Title: sult2st3, Sulfotransferase in Danio rerio [A4FUP0]

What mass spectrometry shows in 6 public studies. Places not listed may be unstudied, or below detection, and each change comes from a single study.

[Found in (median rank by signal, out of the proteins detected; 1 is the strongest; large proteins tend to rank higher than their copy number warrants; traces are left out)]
- sperm  rank 300 of 4700 (1 study)
- atrium  rank 530 of 5300 (1 study)
- testis  rank 550 of 1100 (1 study)
- ventricle  rank 1200 of 5000 (1 study)
- PAC2 cells  rank 1600 of 6400 (1 study)
- eye  rank 1700 of 2700 (1 study)
- liver  rank 3300 of 5200 (1 study)